Pseudomonas aeruginosa PA4320 (Protein-glutamine gamma-glutamyltransferase-like C-terminal domain-containing protein)

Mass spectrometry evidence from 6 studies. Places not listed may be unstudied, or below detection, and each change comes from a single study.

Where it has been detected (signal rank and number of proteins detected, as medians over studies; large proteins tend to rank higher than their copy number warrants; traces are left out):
* cultured cells (Pseudomonas aeruginosa with Pseudomonas phage phiKZ) | #1500 of 3300 (1 study)
* cultured cells | #1800 of 3600 (4 studies, 1500 to 2000)
* cultured cells (Pseudomonas aeruginosa with Pseudomonas phage WCHPA-P1) | #2000 of 3400 (1 study)

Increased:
* Pseudomonas aeruginosa clinical isolate LESB58 grown in cation-adjusted Mueller-Hinton broth; carbenicillin (4 h) vs untreated 4 h control: 3.3-fold (n=4)

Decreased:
* Pseudomonas aeruginosa cultured in LB medium to early stationary phase; oxaborole-resistant mutant 5 vs wild type: 2.4-fold (n=4)
* Pseudomonas aeruginosa cultured in LB medium to early stationary phase; oxaborole-resistant mutant 7 vs wild type: 2-fold (n=4)
* Pseudomonas aeruginosa cultured in LB medium to early stationary phase; oxaborole-resistant mutant 10 vs wild type: 2.2-fold (n=4)
* Pseudomonas aeruginosa cultured in LB medium to early stationary phase; oxaborole-resistant mutant 11 vs wild type: 3.1-fold (n=4)